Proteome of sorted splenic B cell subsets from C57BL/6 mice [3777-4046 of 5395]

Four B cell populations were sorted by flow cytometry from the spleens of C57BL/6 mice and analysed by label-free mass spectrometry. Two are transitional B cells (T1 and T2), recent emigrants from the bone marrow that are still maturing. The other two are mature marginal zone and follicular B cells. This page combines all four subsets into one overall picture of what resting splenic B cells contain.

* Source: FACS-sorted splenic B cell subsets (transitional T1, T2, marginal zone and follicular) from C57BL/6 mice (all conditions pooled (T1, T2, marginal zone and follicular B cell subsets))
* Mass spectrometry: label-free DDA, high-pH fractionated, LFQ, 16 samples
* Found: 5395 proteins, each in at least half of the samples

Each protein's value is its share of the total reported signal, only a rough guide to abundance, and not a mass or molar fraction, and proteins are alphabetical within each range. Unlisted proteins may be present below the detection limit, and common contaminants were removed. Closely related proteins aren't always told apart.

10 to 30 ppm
{"Gene name": "Aamp", "Accession": "J3QN89", "Protein name": "Angio-associated migratory cell protein"}
{"Gene name": "Abcd3", "Accession": "P55096", "Protein name": "ATP-binding cassette sub-family D member 3"}
{"Gene name": "Acd", "Accession": "Q5EE38", "Protein name": "Adrenocortical dysplasia protein"}
{"Gene name": "Aftph", "Accession": "Q80WT5", "Protein name": "Aftiphilin"}
{"Gene name": "Ahcyl1", "Accession": "Q80SW1", "Protein name": "S-adenosylhomocysteine hydrolase-like protein 1"}
{"Gene name": "Aldh6a1", "Accession": "Q9EQ20", "Protein name": "Methylmalonate-semialdehyde/malonate-semialdehyde dehydrogenase [acylating], mitochondrial"}
{"Gene name": "Ampd3", "Accession": "O08739", "Protein name": "AMP deaminase 3"}
{"Gene name": "Ap4m1", "Accession": "Q9JKC7", "Protein name": "AP-4 complex subunit mu-1"}
{"Gene name": "Arb2a", "Accession": "Q3TNH5", "Protein name": "Cotranscriptional regulator ARB2A"}
{"Gene name": "Arfrp1", "Accession": "Q8BXL7", "Protein name": "ADP-ribosylation factor-related protein 1"}
{"Gene name": "Arih2", "Accession": "Q9Z1K6", "Protein name": "E3 ubiquitin-protein ligase ARIH2"}
{"Gene name": "Arl6ip1", "Accession": "Q9JKW0", "Protein name": "ADP-ribosylation factor-like protein 6-interacting protein 1"}
{"Gene name": "Armc6", "Accession": "Q8BNU0", "Protein name": "Armadillo repeat-containing protein 6"}
{"Gene name": "Atl2", "Accession": "Q6PA06", "Protein name": "Atlastin-2"}
{"Gene name": "Atp11b", "Accession": "Q6DFW5", "Protein name": "Phospholipid-transporting ATPase IF"}
{"Gene name": "Atp2c1", "Accession": "Q80XR2", "Protein name": "Calcium-transporting ATPase type 2C member 1"}
{"Gene name": "Atpaf2", "Accession": "Q91YY4", "Protein name": "ATP synthase mitochondrial F1 complex assembly factor 2"}
{"Gene name": "Bckdk", "Accession": "O55028", "Protein name": "Branched-chain alpha-ketoacid dehydrogenase kinase"}
{"Gene name": "Bid", "Accession": "P70444", "Protein name": "BH3-interacting domain death agonist"}
{"Gene name": "Bloc1s1", "Accession": "O55102", "Protein name": "Biogenesis of lysosome-related organelles complex 1 subunit 1"}
{"Gene name": "Bmi1", "Accession": "P25916", "Protein name": "Polycomb complex protein BMI-1"}
{"Gene name": "Bmp2k", "Accession": "Q91Z96", "Protein name": "BMP-2-inducible protein kinase"}
{"Gene name": "Borcs6", "Accession": "Q9D6W8", "Protein name": "BLOC-1-related complex subunit 6"}
{"Gene name": "Calhm2", "Accession": "Q8VEC4", "Protein name": "Calcium homeostasis modulator protein 2"}
{"Gene name": "Carnmt1", "Accession": "Q80UY1", "Protein name": "Carnosine N-methyltransferase"}
{"Gene name": "Cdk6", "Accession": "Q64261", "Protein name": "Cyclin-dependent kinase 6"}
{"Gene name": "Cert1", "Accession": "Q9EQG9", "Protein name": "Ceramide transfer protein"}
{"Gene name": "Chmp2b", "Accession": "Q8BJF9", "Protein name": "Charged multivesicular body protein 2b"}
{"Gene name": "Cluh", "Accession": "Q5SW19", "Protein name": "Clustered mitochondria protein homolog"}
{"Gene name": "Cmss1", "Accession": "Q9CZT6", "Protein name": "Protein CMSS1"}
{"Gene name": "Cnot11", "Accession": "Q9CWN7", "Protein name": "CCR4-NOT transcription complex subunit 11"}
{"Gene name": "Cnrip1", "Accession": "Q5M8N0", "Protein name": "CB1 cannabinoid receptor-interacting protein 1"}
{"Gene name": "Cog3", "Accession": "Q8CI04", "Protein name": "Conserved oligomeric Golgi complex subunit 3"}
{"Gene name": "Cog7", "Accession": "Q3UM29", "Protein name": "Conserved oligomeric Golgi complex subunit 7"}
{"Gene name": "Cog8", "Accession": "Q9JJA2", "Protein name": "Conserved oligomeric Golgi complex subunit 8"}
{"Gene name": "Cox6a1", "Accession": "P43024", "Protein name": "Cytochrome c oxidase subunit 6A1, mitochondrial"}
{"Gene name": "Cwc25", "Accession": "Q9DBF7", "Protein name": "Pre-mRNA-splicing factor CWC25 homolog"}
{"Gene name": "Cyth4", "Accession": "Q80YW0", "Protein name": "Cytohesin-4"}
{"Gene name": "Dcaf5", "Accession": "Q80T85", "Protein name": "DDB1- and CUL4-associated factor 5"}
{"Gene name": "Dck", "Accession": "P43346", "Protein name": "Deoxycytidine kinase"}
{"Gene name": "Dctn6", "Accession": "Q9WUB4", "Protein name": "Dynactin subunit 6"}
{"Gene name": "Ddx49", "Accession": "Q4FZF3", "Protein name": "Probable ATP-dependent RNA helicase DDX49"}
{"Gene name": "Dhx35", "Accession": "A2ACQ1", "Protein name": "Probable ATP-dependent RNA helicase DHX35"}
{"Gene name": "Dicer1", "Accession": "Q8R418", "Protein name": "Endoribonuclease Dicer"}
{"Gene name": "Dnajc10", "Accession": "Q9DC23", "Protein name": "DnaJ homolog subfamily C member 10"}
{"Gene name": "Dop1b", "Accession": "Q3UHQ6", "Protein name": "Protein DOP1B"}
{"Gene name": "Dusp3", "Accession": "Q9D7X3", "Protein name": "Dual specificity protein phosphatase 3"}
{"Gene name": "Ecsit", "Accession": "Q9QZH6", "Protein name": "Evolutionarily conserved signaling intermediate in Toll pathway, mitochondrial"}
{"Gene name": "Ehbp1l1", "Accession": "Q99MS7", "Protein name": "EH domain-binding protein 1-like protein 1"}
{"Gene name": "Eloc", "Accession": "P83940", "Protein name": "Elongin-C"}
{"Gene name": "Emsy", "Accession": "Q8BMB0", "Protein name": "BRCA2-interacting transcriptional repressor EMSY"}
{"Gene name": "Ercc1", "Accession": "P07903", "Protein name": "DNA excision repair protein ERCC-1"}
{"Gene name": "Exoc1", "Accession": "Q8R3S6", "Protein name": "Exocyst complex component 1"}
{"Gene name": "Fadd", "Accession": "Q61160", "Protein name": "FAS-associated death domain protein"}
{"Gene name": "Fam133b", "Accession": "Q9CVI2", "Protein name": "Protein FAM133B"}
{"Gene name": "Fgr", "Accession": "P14234", "Protein name": "Tyrosine-protein kinase Fgr"}
{"Gene name": "Fmo5", "Accession": "P97872", "Protein name": "Flavin-containing monooxygenase 5"}
{"Gene name": "Frmd8", "Accession": "Q3UFK8", "Protein name": "FERM domain-containing protein 8"}
{"Gene name": "Fxr2", "Accession": "Q9WVR4", "Protein name": "RNA-binding protein FXR2"}
{"Gene name": "Fyn", "Accession": "P39688", "Protein name": "Tyrosine-protein kinase Fyn"}
{"Gene name": "Gaa", "Accession": "P70699", "Protein name": "Lysosomal alpha-glucosidase"}
{"Gene name": "Galnt7", "Accession": "Q80VA0", "Protein name": "N-acetylgalactosaminyltransferase 7"}
{"Gene name": "Gatb", "Accession": "Q99JT1", "Protein name": "Glutamyl-tRNA(Gln) amidotransferase subunit B, mitochondrial"}
{"Gene name": "Gbp5", "Accession": "Q8CFB4", "Protein name": "Guanylate-binding protein 5"}
{"Gene name": "Gcc1", "Accession": "Q9D4H2", "Protein name": "GRIP and coiled-coil domain-containing protein 1"}
{"Gene name": "Gcdh", "Accession": "Q60759", "Protein name": "Glutaryl-CoA dehydrogenase, mitochondrial"}
{"Gene name": "Gga3", "Accession": "Q8BMI3", "Protein name": "ADP-ribosylation factor-binding protein GGA3"}
{"Gene name": "Gid8", "Accession": "Q9D7M1", "Protein name": "Glucose-induced degradation protein 8 homolog"}
{"Gene name": "Glmp", "Accession": "Q9JHJ3", "Protein name": "Glycosylated lysosomal membrane protein"}
{"Gene name": "Gnpda2", "Accession": "Q9CRC9", "Protein name": "Glucosamine-6-phosphate deaminase 2"}
{"Gene name": "Golga4", "Accession": "Q91VW5", "Protein name": "Golgin subfamily A member 4"}
{"Gene name": "Gtf2h2", "Accession": "Q9JIB4", "Protein name": "General transcription factor IIH subunit 2"}
{"Gene name": "Gtf2h4", "Accession": "O70422", "Protein name": "General transcription factor IIH subunit 4"}
{"Gene name": "H1-6", "Accession": "Q07133", "Protein name": "Histone H1t"}
{"Gene name": "Hip1", "Accession": "Q8VD75", "Protein name": "Huntingtin-interacting protein 1"}
{"Gene name": "Hmgn1", "Accession": "P18608", "Protein name": "Non-histone chromosomal protein HMG-14"}
{"Gene name": "Ibtk", "Accession": "Q6ZPR6", "Protein name": "Inhibitor of Bruton tyrosine kinase"}
{"Gene name": "Icam1", "Accession": "P13597", "Protein name": "Intercellular adhesion molecule 1"}
{"Gene name": "Imp3", "Accession": "Q921Y2", "Protein name": "U3 small nucleolar ribonucleoprotein protein IMP3"}
{"Gene name": "Irf9", "Accession": "Q61179", "Protein name": "Interferon regulatory factor 9"}
{"Gene name": "Kansl1", "Accession": "Q80TG1", "Protein name": "KAT8 regulatory NSL complex subunit 1"}
{"Gene name": "Kat5", "Accession": "Q8CHK4", "Protein name": "Histone acetyltransferase KAT5"}
{"Gene name": "Kdsr", "Accession": "Q6GV12", "Protein name": "3-ketodihydrosphingosine reductase"}
{"Gene name": "Keap1", "Accession": "Q9Z2X8", "Protein name": "Kelch-like ECH-associated protein 1"}
{"Gene name": "Kif13b", "Accession": "A0A286YCV9", "Protein name": "Kinesin-like protein"}
{"Gene name": "Krit1", "Accession": "Q6S5J6", "Protein name": "Krev interaction trapped protein 1"}
{"Gene name": "Kti12", "Accession": "Q9D1R2", "Protein name": "Protein KTI12 homolog"}
{"Gene name": "Lars2", "Accession": "Q8VDC0", "Protein name": "Probable leucine--tRNA ligase, mitochondrial"}
{"Gene name": "Lemd2", "Accession": "Q6DVA0", "Protein name": "LEM domain-containing protein 2"}
{"Gene name": "Lmna", "Accession": "P48678", "Protein name": "Prelamin-A/C"}
{"Gene name": "Lrpap1", "Accession": "P55302", "Protein name": "Alpha-2-macroglobulin receptor-associated protein"}
{"Gene name": "Map4k4", "Accession": "P97820", "Protein name": "Mitogen-activated protein kinase kinase kinase kinase 4"}
{"Gene name": "Mcur1", "Accession": "Q9CXD6", "Protein name": "Mitochondrial calcium uniporter regulator 1"}
{"Gene name": "Mdm1", "Accession": "Q9D067", "Protein name": "Nuclear protein MDM1"}
{"Gene name": "Mettl14", "Accession": "Q3UIK4", "Protein name": "N(6)-adenosine-methyltransferase non-catalytic subunit METTL14"}
{"Gene name": "Mettl26", "Accession": "Q9DCS2", "Protein name": "Methyltransferase-like 26"}
{"Gene name": "Mfsd10", "Accession": "Q9D2V8", "Protein name": "Major facilitator superfamily domain-containing protein 10"}
{"Gene name": "Mindy2", "Accession": "Q6PDI6", "Protein name": "Ubiquitin carboxyl-terminal hydrolase MINDY-2"}
{"Gene name": "Mlh1", "Accession": "Q9JK91", "Protein name": "DNA mismatch repair protein Mlh1"}
{"Gene name": "Mrpl15", "Accession": "Q9CPR5", "Protein name": "Large ribosomal subunit protein uL15m"}
{"Gene name": "Mrpl28", "Accession": "Q9D1B9", "Protein name": "Large ribosomal subunit protein bL28m"}
{"Gene name": "Mrpl3", "Accession": "Q99N95", "Protein name": "Large ribosomal subunit protein uL3m"}
{"Gene name": "Mrpl32", "Accession": "Q9DCI9", "Protein name": "Large ribosomal subunit protein bL32m"}
{"Gene name": "Mrpl33", "Accession": "Q9CQP0", "Protein name": "Large ribosomal subunit protein bL33m"}
{"Gene name": "Mrpl50", "Accession": "Q8VDT9", "Protein name": "Large ribosomal subunit protein mL50"}
{"Gene name": "Mrps10", "Accession": "Q80ZK0", "Protein name": "Small ribosomal subunit protein uS10m"}
{"Gene name": "Mrps16", "Accession": "Q9CPX7", "Protein name": "Small ribosomal subunit protein bS16m"}
{"Gene name": "Mrps18b", "Accession": "Q99N84", "Protein name": "Small ribosomal subunit protein mS40"}
{"Gene name": "Mtmr6", "Accession": "Q8VE11", "Protein name": "Phosphatidylinositol-3,5-bisphosphate 3-phosphatase MTMR6"}
{"Gene name": "Naa35", "Accession": "Q6PHQ8", "Protein name": "N-alpha-acetyltransferase 35, NatC auxiliary subunit"}
{"Gene name": "Naa40", "Accession": "Q8VE10", "Protein name": "N-alpha-acetyltransferase 40"}
{"Gene name": "Nagk", "Accession": "Q9QZ08", "Protein name": "N-acetyl-D-glucosamine kinase"}
{"Gene name": "Nbn", "Accession": "Q9R207", "Protein name": "Nibrin"}
{"Gene name": "Ncoa2", "Accession": "Q61026", "Protein name": "Nuclear receptor coactivator 2"}
{"Gene name": "Ncoa6", "Accession": "Q9JL19", "Protein name": "Nuclear receptor coactivator 6"}
{"Gene name": "Nfkbie", "Accession": "O54910", "Protein name": "NF-kappa-B inhibitor epsilon"}
{"Gene name": "Nhej1", "Accession": "Q3KNJ2", "Protein name": "Non-homologous end-joining factor 1"}
{"Gene name": "Nlrc4", "Accession": "Q3UP24", "Protein name": "NLR family CARD domain-containing protein 4"}
{"Gene name": "Nob1", "Accession": "Q8BW10", "Protein name": "RNA-binding protein NOB1"}
{"Gene name": "Nol12", "Accession": "Q8BG17", "Protein name": "Nucleolar protein 12"}
{"Gene name": "Nudcd2", "Accession": "Q9CQ48", "Protein name": "NudC domain-containing protein 2"}
{"Gene name": "Ogg1", "Accession": "O08760", "Protein name": "N-glycosylase/DNA lyase"}
{"Gene name": "Orc4", "Accession": "O88708", "Protein name": "Origin recognition complex subunit 4"}
{"Gene name": "Osbpl2", "Accession": "Q8BX94", "Protein name": "Oxysterol-binding protein-related protein 2"}
{"Gene name": "Otud7b", "Accession": "B2RUR8", "Protein name": "OTU domain-containing protein 7B"}
{"Gene name": "Ovca2", "Accession": "Q9D7E3", "Protein name": "Esterase OVCA2"}
{"Gene name": "Pacc1", "Accession": "Q9D771", "Protein name": "Proton-activated chloride channel"}
{"Gene name": "Pdxp", "Accession": "P60487", "Protein name": "Chronophin"}
{"Gene name": "Pef1", "Accession": "Q8BFY6", "Protein name": "Peflin"}
{"Gene name": "Pex11b", "Accession": "Q9Z210", "Protein name": "Peroxisomal membrane protein 11B"}
{"Gene name": "Pex3", "Accession": "Q9QXY9", "Protein name": "Peroxisomal biogenesis factor 3"}
{"Gene name": "Phf10", "Accession": "Q9D8M7", "Protein name": "PHD finger protein 10"}
{"Gene name": "Pias4", "Accession": "Q9JM05", "Protein name": "E3 SUMO-protein ligase PIAS4"}
{"Gene name": "Pitpnm1", "Accession": "O35954", "Protein name": "Membrane-associated phosphatidylinositol transfer protein 1"}
{"Gene name": "Polr1b", "Accession": "P70700", "Protein name": "DNA-directed RNA polymerase I subunit RPA2"}
{"Gene name": "Ppp2r5e", "Accession": "Q61151", "Protein name": "Serine/threonine-protein phosphatase 2A 56 kDa regulatory subunit epsilon isoform"}
{"Gene name": "Ppp4r3b", "Accession": "Q922R5", "Protein name": "Serine/threonine-protein phosphatase 4 regulatory subunit 3B"}
{"Gene name": "Pptc7", "Accession": "Q6NVE9", "Protein name": "Protein phosphatase PTC7 homolog"}
{"Gene name": "Ptcd2", "Accession": "Q8R3K3", "Protein name": "Pentatricopeptide repeat-containing protein 2, mitochondrial"}
{"Gene name": "Pus7l", "Accession": "Q8CE46", "Protein name": "Pseudouridylate synthase PUS7L"}
{"Gene name": "Q8R3Y5", "Accession": "Q8R3Y5", "Protein name": "Uncharacterized protein C19orf47 homolog"}
{"Gene name": "Rabep1", "Accession": "O35551", "Protein name": "Rab GTPase-binding effector protein 1"}
{"Gene name": "Rabif", "Accession": "Q91X96", "Protein name": "Guanine nucleotide exchange factor MSS4"}
{"Gene name": "Rad9a", "Accession": "Q9Z0F6", "Protein name": "Cell cycle checkpoint control protein RAD9A"}
{"Gene name": "Ralgapb", "Accession": "Q8BQZ4", "Protein name": "Ral GTPase-activating protein subunit beta"}
{"Gene name": "Rasa2", "Accession": "P58069", "Protein name": "Ras GTPase-activating protein 2"}
{"Gene name": "Rasal1", "Accession": "Q9Z268", "Protein name": "RasGAP-activating-like protein 1"}
{"Gene name": "Rassf4", "Accession": "Q8CB96", "Protein name": "Ras association domain-containing protein 4"}
{"Gene name": "Rbbp9", "Accession": "O88851", "Protein name": "Serine hydrolase RBBP9"}
{"Gene name": "Rbm38/Rbm24", "Accession": "Q62176", "Protein name": "RNA-binding protein 38"}
{"Gene name": "Riox1", "Accession": "Q9JJF3", "Protein name": "Ribosomal oxygenase 1"}
{"Gene name": "Rmdn3", "Accession": "Q3UJU9", "Protein name": "Regulator of microtubule dynamics protein 3"}
{"Gene name": "Rnf126", "Accession": "Q91YL2", "Protein name": "E3 ubiquitin-protein ligase RNF126"}
{"Gene name": "Romo1", "Accession": "P60603", "Protein name": "Reactive oxygen species modulator 1"}
{"Gene name": "Rpa3", "Accession": "Q9CQ71", "Protein name": "Replication protein A 14 kDa subunit"}
{"Gene name": "Rptor", "Accession": "Q8K4Q0", "Protein name": "Regulatory-associated protein of mTOR"}
{"Gene name": "Rsrc1", "Accession": "Q9DBU6", "Protein name": "Serine/Arginine-related protein 53"}
{"Gene name": "Sap30", "Accession": "O88574", "Protein name": "Histone deacetylase complex subunit SAP30"}
{"Gene name": "Scarb2", "Accession": "O35114", "Protein name": "Lysosome membrane protein 2"}
{"Gene name": "Scyl3", "Accession": "Q9DBQ7", "Protein name": "Protein-associating with the carboxyl-terminal domain of ezrin"}
{"Gene name": "Sdf2", "Accession": "Q9DCT5", "Protein name": "Stromal cell-derived factor 2"}
{"Gene name": "Selenow", "Accession": "P63300", "Protein name": "Selenoprotein W"}
{"Gene name": "Sema4d", "Accession": "O09126", "Protein name": "Semaphorin-4D"}
{"Gene name": "Serpinb9", "Accession": "O08797", "Protein name": "Leukocyte elastase inhibitor"}
{"Gene name": "Sfr1", "Accession": "Q8BP27", "Protein name": "Swi5-dependent recombination DNA repair protein 1 homolog"}
{"Gene name": "Sfxn2", "Accession": "Q925N2", "Protein name": "Sideroflexin-2"}
{"Gene name": "Shoc2", "Accession": "O88520", "Protein name": "Leucine-rich repeat protein SHOC-2"}
{"Gene name": "Sin3b", "Accession": "Q62141", "Protein name": "Paired amphipathic helix protein Sin3b"}
{"Gene name": "Slc12a9", "Accession": "Q99MR3", "Protein name": "Solute carrier family 12 member 9"}
{"Gene name": "Slc25a22", "Accession": "Q9D6M3", "Protein name": "Mitochondrial glutamate carrier 1"}
{"Gene name": "Smad4", "Accession": "P97471", "Protein name": "Mothers against decapentaplegic homolog 4"}
{"Gene name": "Smarcad1", "Accession": "Q04692", "Protein name": "SWI/SNF-related matrix-associated actin-dependent regulator of chromatin subfamily A containing DEAD/H box 1"}
{"Gene name": "Snrnp27", "Accession": "Q8K194", "Protein name": "U4/U6.U5 small nuclear ribonucleoprotein 27 kDa protein"}
{"Gene name": "Spast", "Accession": "Q9QYY8", "Protein name": "Spastin"}
{"Gene name": "Sphk2", "Accession": "Q9JIA7", "Protein name": "Sphingosine kinase 2"}
{"Gene name": "Taf6l", "Accession": "Q8R2K4", "Protein name": "TAF6-like RNA polymerase II p300/CBP-associated factor-associated factor 65 kDa subunit 6L"}
{"Gene name": "Terf1", "Accession": "P70371", "Protein name": "Telomeric repeat-binding factor 1"}
{"Gene name": "Thada", "Accession": "A8C756", "Protein name": "tRNA (32-2'-O)-methyltransferase regulator THADA"}
{"Gene name": "Thg1l", "Accession": "Q9CY52", "Protein name": "Probable tRNA(His) guanylyltransferase"}
{"Gene name": "Thyn1", "Accession": "Q91YJ3", "Protein name": "Thymocyte nuclear protein 1"}
{"Gene name": "Tifa", "Accession": "Q793I8", "Protein name": "TRAF-interacting protein with FHA domain-containing protein A"}
{"Gene name": "Timm29", "Accession": "Q8BGX2", "Protein name": "Mitochondrial import inner membrane translocase subunit Tim29"}
{"Gene name": "Tmem243", "Accession": "A0A0G2JEH3", "Protein name": "Transmembrane protein 243, mitochondrial"}
{"Gene name": "Tollip", "Accession": "Q9QZ06", "Protein name": "Toll-interacting protein"}
{"Gene name": "Tomm20", "Accession": "Q9DCC8", "Protein name": "Mitochondrial import receptor subunit TOM20 homolog"}
{"Gene name": "Trim30a", "Accession": "P15533", "Protein name": "Tripartite motif-containing protein 30A"}
{"Gene name": "Trmt1", "Accession": "Q3TX08", "Protein name": "tRNA (guanine(26)-N(2))-dimethyltransferase"}
{"Gene name": "Tsen34", "Accession": "Q8BMZ5", "Protein name": "tRNA-splicing endonuclease subunit Sen34"}
{"Gene name": "Ttc5", "Accession": "Q99LG4", "Protein name": "Tetratricopeptide repeat protein 5"}
{"Gene name": "Ttc9c", "Accession": "Q810A3", "Protein name": "Tetratricopeptide repeat protein 9C"}
{"Gene name": "Ube3c", "Accession": "Q80U95", "Protein name": "Ubiquitin-protein ligase E3C"}
{"Gene name": "Unk", "Accession": "Q8BL48", "Protein name": "RING finger protein unkempt homolog"}
{"Gene name": "Usf1", "Accession": "Q61069", "Protein name": "Upstream stimulatory factor 1"}
{"Gene name": "Vps50", "Accession": "Q8CI71", "Protein name": "Syndetin"}
{"Gene name": "Vps53", "Accession": "Q8CCB4", "Protein name": "Vacuolar protein sorting-associated protein 53 homolog"}
{"Gene name": "Wbp4", "Accession": "Q61048", "Protein name": "WW domain-binding protein 4"}
{"Gene name": "Wdr48", "Accession": "Q8BH57", "Protein name": "WD repeat-containing protein 48"}
{"Gene name": "Wdr73", "Accession": "Q9CWR1", "Protein name": "Integrator complex assembly factor WDR73"}
{"Gene name": "Wdsub1", "Accession": "Q9D0I6", "Protein name": "WD repeat, SAM and U-box domain-containing protein 1"}
{"Gene name": "Ybx3", "Accession": "Q9JKB3", "Protein name": "Y-box-binding protein 3"}
{"Gene name": "Yif1b", "Accession": "Q9CX30", "Protein name": "Protein YIF1B"}
{"Gene name": "Zfp292", "Accession": "Q9Z2U2", "Protein name": "Zinc finger protein 292"}
{"Gene name": "Zfp91", "Accession": "Q62511", "Protein name": "E3 ubiquitin-protein ligase ZFP91"}
{"Gene name": "Zhx2", "Accession": "Q8C0C0", "Protein name": "Zinc fingers and homeoboxes protein 2"}

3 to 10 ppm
{"Gene": "Abhd14b", "Accession": "Q8VCR7", "Protein": "Putative protein-lysine deacylase ABHD14B"}
{"Gene": "Arl2", "Accession": "Q9D0J4", "Protein": "ADP-ribosylation factor-like protein 2"}
{"Gene": "Atp1b1", "Accession": "P14094", "Protein": "Sodium/potassium-transporting ATPase subunit beta-1"}
{"Gene": "Avl9", "Accession": "Q80U56", "Protein": "Late secretory pathway protein AVL9 homolog"}
{"Gene": "Baz2a", "Accession": "Q91YE5", "Protein": "Bromodomain adjacent to zinc finger domain protein 2A"}
{"Gene": "Bcar3", "Accession": "Q9QZK2", "Protein": "Breast cancer anti-estrogen resistance protein 3 homolog"}
{"Gene": "Bicra", "Accession": "F8VPZ9", "Protein": "BRD4-interacting chromatin-remodeling complex-associated protein"}
{"Gene": "Cdc27", "Accession": "A2A6Q5", "Protein": "Cell division cycle protein 27 homolog"}
{"Gene": "Cdk19", "Accession": "Q8BWD8", "Protein": "Cyclin-dependent kinase 19"}
{"Gene": "Cdkal1", "Accession": "Q91WE6", "Protein": "Threonylcarbamoyladenosine tRNA methylthiotransferase"}
{"Gene": "Cenpv", "Accession": "Q9CXS4", "Protein": "Centromere protein V"}
{"Gene": "Cnot8", "Accession": "Q9D8X5", "Protein": "CCR4-NOT transcription complex subunit 8"}
{"Gene": "Dgka", "Accession": "O88673", "Protein": "Diacylglycerol kinase alpha"}
{"Gene": "Dhodh", "Accession": "O35435", "Protein": "Dihydroorotate dehydrogenase (quinone), mitochondrial"}
{"Gene": "Dnajb4", "Accession": "Q9D832", "Protein": "DnaJ homolog subfamily B member 4"}
{"Gene": "Eif4e2", "Accession": "Q8BMB3", "Protein": "Eukaryotic translation initiation factor 4E type 2"}
{"Gene": "Epc1", "Accession": "Q8C9X6", "Protein": "Enhancer of polycomb homolog 1"}
{"Gene": "Erlin1", "Accession": "Q91X78", "Protein": "Erlin-1"}
{"Gene": "Fbxo4", "Accession": "Q8CHQ0", "Protein": "F-box only protein 4"}
{"Gene": "Fibp", "Accession": "Q9JI19", "Protein": "Acidic fibroblast growth factor intracellular-binding protein"}
{"Gene": "Gcfc2", "Accession": "Q8BKT3", "Protein": "Intron Large complex component GCFC2"}
{"Gene": "Haus6", "Accession": "Q6NV99", "Protein": "HAUS augmin-like complex, subunit 6"}
{"Gene": "Hbs1l", "Accession": "Q69ZS7", "Protein": "HBS1-like protein"}
{"Gene": "Hint3", "Accession": "Q9CPS6", "Protein": "Adenosine 5'-monophosphoramidase HINT3"}
{"Gene": "Hspbap1", "Accession": "Q8BK58", "Protein": "HSPB1-associated protein 1"}
{"Gene": "Ift22", "Accession": "Q9DAI2", "Protein": "Intraflagellar transport protein 22 homolog"}
{"Gene": "Ino80c", "Accession": "Q8BHA0", "Protein": "INO80 complex subunit C"}
{"Gene": "Kdm1b", "Accession": "Q8CIG3", "Protein": "Lysine-specific histone demethylase 1B"}
{"Gene": "Lpgat1", "Accession": "Q91YX5", "Protein": "Acyl-CoA:lysophosphatidylglycerol acyltransferase 1"}
{"Gene": "Lrrk1", "Accession": "Q3UHC2", "Protein": "Leucine-rich repeat serine/threonine-protein kinase 1"}
{"Gene": "Mcrs1", "Accession": "Q99L90", "Protein": "Microspherule protein 1"}
{"Gene": "Mrpl2", "Accession": "Q9D773", "Protein": "Large ribosomal subunit protein uL2m"}
{"Gene": "Mrpl58", "Accession": "Q8R035", "Protein": "Large ribosomal subunit protein mL62"}
{"Gene": "Myl1", "Accession": "P05977", "Protein": "Myosin light chain 1/3, skeletal muscle isoform"}
{"Gene": "Nab2", "Accession": "Q61127", "Protein": "NGFI-A-binding protein 2"}
{"Gene": "Ndufaf7", "Accession": "Q9CWG8", "Protein": "Protein arginine methyltransferase NDUFAF7, mitochondrial"}
{"Gene": "Nedd1", "Accession": "P33215", "Protein": "Protein NEDD1"}
{"Gene": "Orc3", "Accession": "Q9JK30", "Protein": "Origin recognition complex subunit 3"}
{"Gene": "Oxa1l", "Accession": "Q8BGA9", "Protein": "Mitochondrial inner membrane protein OXA1L"}
{"Gene": "Pacsin1", "Accession": "Q61644", "Protein": "Protein kinase C and casein kinase substrate in neurons protein 1"}
{"Gene": "Parp10", "Accession": "Q8CIE4", "Protein": "Protein mono-ADP-ribosyltransferase PARP10"}
{"Gene": "Poc5", "Accession": "Q9DBS8", "Protein": "Centrosomal protein POC5"}
{"Gene": "Polr1g", "Accession": "Q76KJ5", "Protein": "DNA-directed RNA polymerase I subunit RPA34"}
{"Gene": "Pou2f1", "Accession": "P25425", "Protein": "POU domain, class 2, transcription factor 1"}
{"Gene": "Rabl6", "Accession": "Q5U3K5", "Protein": "Rab-like protein 6"}
{"Gene": "Rchy1", "Accession": "Q9CR50", "Protein": "RING finger and CHY zinc finger domain-containing protein 1"}
{"Gene": "Rnf169", "Accession": "E9Q7F2", "Protein": "E3 ubiquitin-protein ligase RNF169"}
{"Gene": "Rnpc3", "Accession": "Q3UZ01", "Protein": "RNA-binding region-containing protein 3"}
{"Gene": "Rtn4ip1", "Accession": "Q924D0", "Protein": "NAD(P)H oxidoreductase RTN4IP1, mitochondrial"}
{"Gene": "Runx3", "Accession": "Q64131", "Protein": "Runt-related transcription factor 3"}
{"Gene": "Sap30l", "Accession": "Q5SQF8", "Protein": "Histone deacetylase complex subunit SAP30L"}
{"Gene": "Slc25a19", "Accession": "Q9DAM5", "Protein": "Mitochondrial thiamine pyrophosphate carrier"}
{"Gene": "Slc39a7", "Accession": "Q31125", "Protein": "Zinc transporter SLC39A7"}
{"Gene": "Smg7", "Accession": "Q5RJH6", "Protein": "Nonsense-mediated mRNA decay factor SMG7"}
{"Gene": "Snx8", "Accession": "Q8CFD4", "Protein": "Sorting nexin-8"}
{"Gene": "Srp19", "Accession": "Q9D7A6", "Protein": "Signal recognition particle 19 kDa protein"}
{"Gene": "Tab1", "Accession": "Q8CF89", "Protein": "TGF-beta-activated kinase 1 and MAP3K7-binding protein 1"}
{"Gene": "Tbce", "Accession": "Q8CIV8", "Protein": "Tubulin-specific chaperone E"}
{"Gene": "Tlk2", "Accession": "O55047", "Protein": "Serine/threonine-protein kinase tousled-like 2"}
{"Gene": "Tmem165", "Accession": "P52875", "Protein": "Putative divalent cation/proton antiporter TMEM165"}
{"Gene": "Tomm40l", "Accession": "Q9CZR3", "Protein": "Mitochondrial import receptor subunit TOM40B"}
{"Gene": "Trmt112", "Accession": "Q9DCG9", "Protein": "Multifunctional methyltransferase subunit TRM112-like protein"}
{"Gene": "Trmu", "Accession": "Q9DAT5", "Protein": "Mitochondrial tRNA-specific 2-thiouridylase 1"}
{"Gene": "Tubal3", "Accession": "Q3UX10", "Protein": "Tubulin alpha chain-like 3"}
{"Gene": "Wdr59", "Accession": "Q8C0M0", "Protein": "GATOR2 complex protein WDR59"}
{"Gene": "Wdr7", "Accession": "Q920I9", "Protein": "WD repeat-containing protein 7"}